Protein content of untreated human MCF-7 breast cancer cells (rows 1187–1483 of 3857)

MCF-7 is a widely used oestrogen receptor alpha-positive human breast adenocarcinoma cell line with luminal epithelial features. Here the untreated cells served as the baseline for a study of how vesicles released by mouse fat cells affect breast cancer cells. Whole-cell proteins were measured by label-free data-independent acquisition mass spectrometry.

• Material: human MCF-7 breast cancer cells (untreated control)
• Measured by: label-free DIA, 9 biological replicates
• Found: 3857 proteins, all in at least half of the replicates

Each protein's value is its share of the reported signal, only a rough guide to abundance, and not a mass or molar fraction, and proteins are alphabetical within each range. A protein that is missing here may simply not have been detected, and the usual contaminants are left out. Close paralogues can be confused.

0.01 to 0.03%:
symbol,name
ACAT1,"Acetyl-CoA acetyltransferase, mitochondrial"
ACSL4,Long-chain-fatty-acid--CoA ligase 4
AK3,"GTP:AMP phosphotransferase AK3, mitochondrial"
AKR1C3,Aldo-keto reductase family 1 member C3
AKR7A2,Aflatoxin B1 aldehyde reductase member 2
ALDH6A1,"Methylmalonate-semialdehyde/malonate-semialdehyde dehydrogenase [acylating], mitochondrial"
AP2A2,AP-2 complex subunit alpha-2
ARL6IP5,PRA1 family protein 3
ASF1B,Histone chaperone ASF1B
ATP1B3,Sodium/potassium-transporting ATPase subunit beta-3
ATP2A3,Sarcoplasmic/endoplasmic reticulum calcium ATPase 3
ATP5IF1,"ATPase inhibitor, mitochondrial"
ATP6AP2,Renin receptor
ATP6V1A,V-type proton ATPase catalytic subunit A
ATP6V1F,V-type proton ATPase subunit F
BST2,Bone marrow stromal antigen 2
CARHSP1,Calcium-regulated heat-stable protein 1
CARS1,"Cysteine--tRNA ligase, cytoplasmic"
CCAR2,Cell cycle and apoptosis regulator protein 2
CERS2,Ceramide synthase 2
CHMP4B,Charged multivesicular body protein 4b
CLIC6,Chloride intracellular channel protein 6
CLPTM1,Putative lipid scramblase CLPTM1
CLUH,Clustered mitochondria protein homolog
CNPY3,Protein canopy homolog 3
COPE,Coatomer subunit epsilon
COPS8,COP9 signalosome complex subunit 8
COTL1,Coactosin-like protein
COX7A2L,"Cytochrome c oxidase subunit 7A2-like, mitochondrial"
CTNND1,Catenin delta-1
CUTA,Protein CutA
CYB5R1,NADH-cytochrome b5 reductase 1
DAP3,Small ribosomal subunit protein mS29
DAZAP1,DAZ-associated protein 1
DBNL,Drebrin-like protein
DCTN1,Dynactin subunit 1
DCTN3,Dynactin subunit 3
DDX24,ATP-dependent RNA helicase DDX24
DDX27,Probable ATP-dependent RNA helicase DDX27
DHFR,Dihydrofolate reductase
DHRS4,Dehydrogenase/reductase SDR family member 4
DPYSL2,Dihydropyrimidinase-related protein 2
DRG1,Developmentally-regulated GTP-binding protein 1
DYNC1LI1,Cytoplasmic dynein 1 light intermediate chain 1
EBP,"3-beta-hydroxysteroid-Delta(8),Delta(7)-isomerase"
EIF3M,Eukaryotic translation initiation factor 3 subunit M
EIF4G2,Eukaryotic translation initiation factor 4 gamma 2
EMC1,ER membrane protein complex subunit 1
EMC2,ER membrane protein complex subunit 2
EPS15L1,Epidermal growth factor receptor substrate 15-like 1
ERLIN2,Erlin-2
F11R,Junctional adhesion molecule A
FAF2,FAS-associated factor 2
FAHD1,"Oxaloacetate tautomerase FAHD1, mitochondrial"
FAM107B,Protein FAM107B
FAM98B,Protein FAM98B
FARSA,Phenylalanine--tRNA ligase alpha subunit
FXR1,RNA-binding protein FXR1
GLG1,Golgi apparatus protein 1
GNG12,Guanine nucleotide-binding protein G(I)/G(S)/G(O) subunit gamma-12
GNPDA1,Glucosamine-6-phosphate deaminase 1
GRSF1,G-rich sequence factor 1
GSTK1,Glutathione S-transferase kappa 1
HEBP2,Heme-binding protein 2
HEXA,Beta-hexosaminidase subunit alpha
HNRNPH2,Heterogeneous nuclear ribonucleoprotein H2
HP1BP3,Heterochromatin protein 1-binding protein 3
HRAS,GTPase HRas
HTATIP2,Protein HTATIP2
HUWE1,E3 ubiquitin-protein ligase HUWE1
IARS2,"Isoleucine--tRNA ligase, mitochondrial"
INF2,Inverted formin-2
IST1,IST1 homolog
IVD,"Isovaleryl-CoA dehydrogenase, mitochondrial"
KLC1,Kinesin light chain 1
KPNA1,Importin subunit alpha-5
KPNA3,Importin subunit alpha-4
LARP1,La-related protein 1
LSM8,U6 snRNA-associated Sm-like protein LSm8
LSS,Lanosterol synthase
MAPK1,Mitogen-activated protein kinase 1
MARS1,"Methionine--tRNA ligase, cytoplasmic"
MSN,Moesin
MTDH,Protein LYRIC
MUC1,Mucin-1
NAA15,"N-alpha-acetyltransferase 15, NatA auxiliary subunit"
NCKAP1,Nck-associated protein 1
NDUFB3,NADH dehydrogenase [ubiquinone] 1 beta subcomplex subunit 3
NDUFB4,NADH dehydrogenase [ubiquinone] 1 beta subcomplex subunit 4
NDUFB8,"NADH dehydrogenase [ubiquinone] 1 beta subcomplex subunit 8, mitochondrial"
NDUFS1,"NADH-ubiquinone oxidoreductase 75 kDa subunit, mitochondrial"
NPEPL1,Probable aminopeptidase NPEPL1
NT5DC1,5'-nucleotidase domain-containing protein 1
NUCB1,Nucleobindin-1
NUDCD2,NudC domain-containing protein 2
NUDT21,Cleavage and polyadenylation specificity factor subunit 5
NUP210,Nuclear pore membrane glycoprotein 210
NUP93,Nuclear pore complex protein Nup93
OAS2,2'-5'-oligoadenylate synthase 2
OCIAD1,OCIA domain-containing protein 1
PABPN1,Polyadenylate-binding protein 2
PAFAH1B1,Platelet-activating factor acetylhydrolase IB subunit beta
PCYOX1,Prenylcysteine oxidase 1
PDHA1,"Pyruvate dehydrogenase E1 component subunit alpha, somatic form, mitochondrial"
PDXDC1,Pyridoxal-dependent decarboxylase domain-containing protein 1
PDXK,Pyridoxal kinase
PFDN1,Prefoldin subunit 1
PIN4,Peptidyl-prolyl cis-trans isomerase NIMA-interacting 4
PIR,Pirin
PITRM1,"Presequence protease, mitochondrial"
PMVK,Phosphomevalonate kinase
PNPT1,"Polyribonucleotide nucleotidyltransferase 1, mitochondrial"
PPIF,"Peptidyl-prolyl cis-trans isomerase F, mitochondrial"
PPP1R12A,Protein phosphatase 1 regulatory subunit 12A
PPP2R2A,Serine/threonine-protein phosphatase 2A 55 kDa regulatory subunit B alpha isoform
PPP2R5E,Serine/threonine-protein phosphatase 2A 56 kDa regulatory subunit epsilon isoform
PPP4C,Serine/threonine-protein phosphatase 4 catalytic subunit
PQBP1,Polyglutamine-binding protein 1
PSMD10,26S proteasome non-ATPase regulatory subunit 10
PSMF1,Proteasome inhibitor PI31 subunit
PTGR1,Prostaglandin reductase 1
RAB35,Ras-related protein Rab-35
RFC5,Replication factor C subunit 5
RIDA,2-iminobutanoate/2-iminopropanoate deaminase
RNPS1,RNA-binding protein with serine-rich domain 1
RRBP1,Ribosome-binding protein 1
SCARB1,Scavenger receptor class B member 1
SDC1,Syndecan-1
SEC23A,Protein transport protein Sec23A
SEPHS1,"Selenide, water dikinase 1"
SF3A2,Splicing factor 3A subunit 2
SF3B4,Splicing factor 3B subunit 4
SF3B5,Splicing factor 3B subunit 5
SF3B6,Splicing factor 3B subunit 6
SH3GL1,Endophilin-A2
SHMT1,"Serine hydroxymethyltransferase, cytosolic"
SLC25A32,Solute carrier family 25 member 32
SNX5,Sorting nexin-5
SQSTM1,Sequestosome-1
SRSF5,Serine/arginine-rich splicing factor 5
SSR3,Translocon-associated protein subunit gamma
SUGT1,Protein SGT1 homolog
TAPBP,Tapasin
TCEA1,Transcription elongation factor A protein 1
TCOF1,Treacle protein
TFAM,"Transcription factor A, mitochondrial"
TIMM10,Mitochondrial import inner membrane translocase subunit Tim10
TIMM9,Mitochondrial import inner membrane translocase subunit Tim9
TLN1,Talin-1
TM9SF3,Transmembrane 9 superfamily member 3
TMED4,Transmembrane emp24 domain-containing protein 4
TOMM70,Mitochondrial import receptor subunit TOM70
TOP1MT,"DNA topoisomerase I, mitochondrial"
TRAPPC3,Trafficking protein particle complex subunit 3
TSPAN13,Tetraspanin-13
TUBA1C,Tubulin alpha-1C chain
TWF1,Twinfilin-1
TXLNA,Alpha-taxilin
TXNDC12,Thioredoxin domain-containing protein 12
UBFD1,Ubiquitin domain-containing protein UBFD1
UFC1,Ubiquitin-fold modifier-conjugating enzyme 1
UQCRQ,Cytochrome b-c1 complex subunit 8
URM1,Ubiquitin-related modifier 1
VASP,Vasodilator-stimulated phosphoprotein
VPS29,Vacuolar protein sorting-associated protein 29
WBP2,WW domain-binding protein 2
XPO5,Exportin-5
XRN2,5'-3' exoribonuclease 2
ZNF185,Zinc finger protein 185

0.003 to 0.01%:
gene,name
ABCF1,ATP-binding cassette sub-family F member 1
ACOT8,Acyl-coenzyme A thioesterase 8
ACTR1A,Alpha-centractin
AIP,AH receptor-interacting protein
AP2B1,AP-2 complex subunit beta
BCAT2,"Branched-chain-amino-acid aminotransferase, mitochondrial"
BRK1,Protein BRICK1
BSG,Basigin
CAST,Calpastatin
CBX1,Chromobox protein homolog 1
CLU,Clusterin
COL12A1,Collagen alpha-1(XII) chain
COPS4,COP9 signalosome complex subunit 4
CRKL,Crk-like protein
CSNK2B,Casein kinase II subunit beta
CTBP1,C-terminal-binding protein 1
DDAH2,Putative hydrolase DDAH2
DDX42,ATP-dependent RNA helicase DDX42
DNAJC9,DnaJ homolog subfamily C member 9
FAH,Fumarylacetoacetase
FKBP8,Peptidyl-prolyl cis-trans isomerase FKBP8
FTH1,Ferritin heavy chain
GAA,Lysosomal alpha-glucosidase
GATA3,Trans-acting T-cell-specific transcription factor GATA-3
GDPD3,Lysophospholipase D GDPD3
GET4,Golgi to ER traffic protein 4 homolog
GNA13,Guanine nucleotide-binding protein subunit alpha-13
GRN,Progranulin
HAGH,"Hydroxyacylglutathione hydrolase, mitochondrial"
HID1,Protein HID1
HNRNPR,Heterogeneous nuclear ribonucleoprotein R
HNRNPUL1,Heterogeneous nuclear ribonucleoprotein U-like protein 1
HSPA4L,Heat shock 70 kDa protein 4L
HTATSF1,17S U2 SnRNP complex component HTATSF1
ITPRID2,Protein ITPRID2
KPNA4,Importin subunit alpha-3
KRT7,"Keratin, type II cytoskeletal 7"
LRRC47,Leucine-rich repeat-containing protein 47
LSM12,Protein LSM12
LSM2,U6 snRNA-associated Sm-like protein LSm2
M6PR,Cation-dependent mannose-6-phosphate receptor
MAVS,Mitochondrial antiviral-signaling protein
MEMO1,Protein MEMO1
MOB1B/MOB1A,MOB kinase activator 1B
MOB3A,MOB kinase activator 3A
MTA2,Metastasis-associated protein MTA2
MTHFD2,"Bifunctional methylenetetrahydrofolate dehydrogenase/cyclohydrolase, mitochondrial"
MYBBP1A,Myb-binding protein 1A
MYDGF,Myeloid-derived growth factor
MYO6,Unconventional myosin-VI
NAA50,N-alpha-acetyltransferase 50
NAGK,N-acetyl-D-glucosamine kinase
NDUFA3,NADH dehydrogenase [ubiquinone] 1 alpha subcomplex subunit 3
NDUFA5,NADH dehydrogenase [ubiquinone] 1 alpha subcomplex subunit 5
NDUFB9,NADH dehydrogenase [ubiquinone] 1 beta subcomplex subunit 9
NDUFS8,"NADH dehydrogenase [ubiquinone] iron-sulfur protein 8, mitochondrial"
NENF,Neudesin
NPC2,NPC intracellular cholesterol transporter 2
NPLOC4,Nuclear protein localization protein 4 homolog
NRBP1,Nuclear receptor-binding protein
NRDC,Nardilysin
NUCB2,Nucleobindin-2
NUDCD1,NudC domain-containing protein 1
NUDT1,Oxidized purine nucleoside triphosphate hydrolase
OGFR,Opioid growth factor receptor
OVCA2,Esterase OVCA2
OXSR1,Serine/threonine-protein kinase OSR1
PAWR,PRKC apoptosis WT1 regulator protein
PBDC1,Protein PBDC1
PDCD5,Programmed cell death protein 5
PEF1,Peflin
PHF5A,PHD finger-like domain-containing protein 5A
PITPNB,Phosphatidylinositol transfer protein beta isoform
POLR2H,"DNA-directed RNA polymerases I, II, and III subunit RPABC3"
PPIH,Peptidyl-prolyl cis-trans isomerase H
PPL,Periplakin
PPP1R2,Protein phosphatase inhibitor 2
PRAF2,PRA1 family protein 2
PRPF40A,Pre-mRNA-processing factor 40 homolog A
PRPS1,Ribose-phosphate pyrophosphokinase 1
PRPS2,Ribose-phosphate pyrophosphokinase 2
PSMG2,Proteasome assembly chaperone 2
PTTG1IP,Pituitary tumor-transforming gene 1 protein-interacting protein
PYCR1,"Pyrroline-5-carboxylate reductase 1, mitochondrial"
RAP1A,Ras-related protein Rap-1A
RBM25,RNA-binding protein 25
RCN2,Reticulocalbin-2
RMDN1,Regulator of microtubule dynamics protein 1
RO60,RNA-binding protein RO60
RRM2B,Ribonucleoside-diphosphate reductase subunit M2 B
RRP12,RRP12-like protein
RSU1,Ras suppressor protein 1
SCCPDH,Saccharopine dehydrogenase-like oxidoreductase
SDF2L1,Stromal cell-derived factor 2-like protein 1
SEC23B,Protein transport protein Sec23B
SERPINB8,Serpin B8
SGTA,Small glutamine-rich tetratricopeptide repeat-containing protein alpha
SKIC8,Superkiller complex protein 8
SLC25A12,"Electrogenic aspartate/glutamate antiporter SLC25A12, mitochondrial"
SLC35B2,Adenosine 3'-phospho 5'-phosphosulfate transporter 1
SLC38A1,Sodium-coupled neutral amino acid symporter 1
SMC1A,Structural maintenance of chromosomes protein 1A
SMS,Spermine synthase
SNX2,Sorting nexin-2
STOM,Stomatin
STX12,Syntaxin-12
SUCLA2,"Succinate--CoA ligase [ADP-forming] subunit beta, mitochondrial"
SUCLG2,"Succinate--CoA ligase [GDP-forming] subunit beta, mitochondrial"
TATDN1,Deoxyribonuclease TATDN1
TM7SF2,Delta(14)-sterol reductase TM7SF2
TM9SF2,Transmembrane 9 superfamily member 2
TMEM43,Transmembrane protein 43
TMOD3,Tropomodulin-3
TPR,Nucleoprotein TPR
TRMT10C,tRNA methyltransferase 10 homolog C
TST,Thiosulfate sulfurtransferase
UBAP2L,Ubiquitin-associated protein 2-like
UBE2E2,Ubiquitin-conjugating enzyme E2 E2
UBE2L6,Ubiquitin/ISG15-conjugating enzyme E2 L6
UBQLN1,Ubiquilin-1
UBQLN4,Ubiquilin-4
UBTF,Nucleolar transcription factor 1
UCHL5,Ubiquitin carboxyl-terminal hydrolase isozyme L5
UGGT1,UDP-glucose:glycoprotein glucosyltransferase 1
VRK1,Serine/threonine-protein kinase VRK1
YKT6,Synaptobrevin homolog YKT6
ZC3H15,Zinc finger CCCH domain-containing protein 15
ZC3HAV1,Zinc finger CCCH-type antiviral protein 1